Mytilus galloprovincialis MGAL_10B048940 (Template-activating factor I) [A0A8B6HGW7]

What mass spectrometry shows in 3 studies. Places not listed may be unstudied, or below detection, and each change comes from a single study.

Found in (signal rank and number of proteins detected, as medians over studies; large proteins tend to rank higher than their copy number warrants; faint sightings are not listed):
• gill	no. 540 of 3600 (1 study)
• hemocytes	no. 360 of 1100 (1 study)
• oocytes	no. 1500 of 2700 (1 study)